**F08B12.4 (Uncharacterized protein F08B12.4) in Caenorhabditis elegans [Q19191]**

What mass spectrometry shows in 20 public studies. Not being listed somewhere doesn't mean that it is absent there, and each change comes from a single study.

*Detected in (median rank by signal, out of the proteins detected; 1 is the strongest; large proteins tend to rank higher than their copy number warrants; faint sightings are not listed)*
whole organism | rank 330 of 3700 (6 studies, 160 to 2800)
whole body | rank 380 of 4900 (6 studies, 170 to 640)
adult worm | rank 520 of 2100 (1 study)
gonad | rank 1200 of 2500 (1 study)
young adult | rank 1600 of 4900 (1 study)

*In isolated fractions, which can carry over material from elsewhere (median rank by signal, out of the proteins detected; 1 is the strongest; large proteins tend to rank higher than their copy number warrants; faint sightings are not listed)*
whole-animal lysate, soluble fraction | rank 110 of 4000 (1 study)

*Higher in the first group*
adult day 10 vs adult day 1 — single whole adult Caenorhabditis elegans worms — 27× (n=10)
adult day 5 vs adult day 1 — single whole adult Caenorhabditis elegans worms — 9× (n=11)
adult day 10 vs adult day 5 — single whole adult Caenorhabditis elegans worms — 2.9× (n=10)
UV-B (60 mJ/cm2, 6 h) vs mock treatment — whole L1 larvae of Caenorhabditis elegans (wild type N2) — 1.5× (n=5)
UV-B (60 mJ/cm2, 6 h) vs mock treatment — whole L1 larvae of Caenorhabditis elegans lin-52(n771) mutants — 1.8× (n=5)
day 6 vs day 0, wild type — insoluble protein aggregates from Caenorhabditis elegans — 2.6× (n=3)
day 5 vs day 1 of adulthood, wild type — whole adult C. elegans worms — 3.1× (n=4)
day 15 vs day 1 of adulthood, wild type — whole adult C. elegans worms — 4.8× (n=4)
tif-1A RNAi vs control RNAi at adult day 12 — whole adult Caenorhabditis elegans worms fed E. coli HT115 — 1.6× (n=5)
adult day 12 vs adult day 2, both control RNAi — whole adult Caenorhabditis elegans worms fed E. coli HT115 — 5× (n=5)
cisplatin (300 ug/ml, 6 h) vs untreated, in sek-1 mutants — 1-day-old adult Caenorhabditis elegans sek-1 mutant worms — 1.9× (n=4)

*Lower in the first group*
mobility class C vs mobility class A — single whole aged Caenorhabditis elegans worms — 3.3× (n=10)
mobility class C vs mobility class B — single whole aged Caenorhabditis elegans worms — 4× (n=10)
rpn-6 RNAi vs empty vector RNAi — whole day 5 adult Caenorhabditis elegans worms — 2× (n=3)

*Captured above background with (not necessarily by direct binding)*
DAF-16::TurboID pull-down vs control line pull-down, wild-type background — streptavidin pull-downs of biotinylated proteins from whole Caenorhabditis elegans animals — 31× (n=3)
DAF-16::TurboID pull-down in daf-2(e1370) vs control line pull-down — streptavidin pull-downs of biotinylated proteins from whole Caenorhabditis elegans animals — 30× (n=3)
UFD-3 TurboID pull-down vs no TurboID control — streptavidin pull-downs from Caenorhabditis elegans worms — 4× (n=3)